**Danio rerio ndrg3a Ndrg family member 3a [Q7SY38]**

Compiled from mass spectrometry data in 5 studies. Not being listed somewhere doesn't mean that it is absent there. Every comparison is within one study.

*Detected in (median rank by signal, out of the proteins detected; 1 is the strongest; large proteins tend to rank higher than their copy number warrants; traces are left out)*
- medulla oblongata: rank 190 of 580 (1 study)
- tectum and habenula: rank 210 of 720 (1 study)
- telencephalon: rank 240 of 700 (1 study)
- larval trunk: rank 2400 of 5700 (1 study)
- ventricle: rank 2500 of 5000 (1 study)
- embryo: rank 3300 of 7700 (1 study)
- PAC2 cells: rank 3300 of 6400 (1 study)

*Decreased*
- day 28 (late stationary phase) vs day 4 (early exponential phase) — zebrafish PAC2 embryonic cell line cultured cells — 1.9x (n=3)